Toxoplasma gondii TGGT1_248340 – GTP-binding nuclear protein

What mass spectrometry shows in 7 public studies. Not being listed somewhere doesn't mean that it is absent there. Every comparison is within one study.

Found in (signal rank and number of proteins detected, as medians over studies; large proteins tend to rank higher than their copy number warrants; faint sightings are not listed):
- tachyzoites | rank 68 of 4400 (3 studies, 59 to 290)
- cultured cells | rank 78 of 2600 (1 study)

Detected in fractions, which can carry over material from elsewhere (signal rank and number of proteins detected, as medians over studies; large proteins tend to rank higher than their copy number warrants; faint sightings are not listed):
- tachyzoites, exosomes | rank 28 of 320 (1 study)
- tachyzoites, ectosomes | rank 45 of 230 (1 study)
- tachyzoites, vesicle-depleted supernatant | rank 91 of 510 (1 study)
- tachyzoites, secreted proteins | rank 160 of 610 (1 study)
- tachyzoites, cytoskeleton | rank 210 of 980 (1 study)

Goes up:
- Toxoplasma gondii infection vs uninfected, in cultured human cells: quantified only in infected (n=6)

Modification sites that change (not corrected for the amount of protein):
- T46 phosphorylation (TGGT1_248340): RON13 knock-down vs parental ΔKu80 strain, in extracellular RH ΔKu80 Toxoplasma gondii tachyzoites harvested from human foreskin fibroblast cultures: 7.7-fold higher (n=4)